TG 10:0_18:1_18:2

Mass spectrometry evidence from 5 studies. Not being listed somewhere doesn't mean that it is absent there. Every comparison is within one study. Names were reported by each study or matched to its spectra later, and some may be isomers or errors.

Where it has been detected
blood plasma (Homo sapiens) [1 study]
basal ganglia (Mus musculus) [1 study]
cerebellum (Mus musculus) [1 study]
cerebral cortex (Mus musculus) [1 study]
hippocampus (Mus musculus) [1 study]
hypothalamus (Mus musculus) [1 study]
medulla (Mus musculus) [1 study]
midbrain (Mus musculus) [1 study]
olfactory bulb (Mus musculus) [1 study]
pons (Mus musculus) [1 study]
thalamus (Mus musculus) [1 study]
blood serum (Mus musculus) [1 study]
adipose tissue (Mus musculus) [1 study]
inguinal adipose tissue (Mus musculus) [1 study]
perigonadal adipose tissue (Mus musculus) [1 study]